# yhcM – Uncharacterized protein YhcM in Bacillus subtilis

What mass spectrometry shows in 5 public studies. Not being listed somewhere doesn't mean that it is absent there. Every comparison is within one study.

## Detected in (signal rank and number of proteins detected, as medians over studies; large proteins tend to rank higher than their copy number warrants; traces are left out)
- spores — rank 380 of 1300 (1 study)
- spores and germinating cells — rank 920 of 1500 (1 study)

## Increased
- Bacillus subtilis PY79 cells with stop codons in rsbRA and rsbS and deletion of other stressosome components; 3% ethanol (60 min) vs untreated, in rsbRA/rsbS stop-codon strain: quantified only in Stop ethanol (n=3)
- Bacillus subtilis cultures grown in LB medium at 37 °C; 30 min at 54 °C vs before heat shock, wild type: quantified only in WT 30 min (n=3)
- Bacillus subtilis cultures grown in LB medium at 37 °C; 60 min at 54 °C vs before heat shock, wild type: quantified only in WT 60 min (n=3)

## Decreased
- pellicle biofilm of Bacillus subtilis NCIB 3610; 20 h vs 8 h of biofilm growth: quantified only in 8 h (n=3)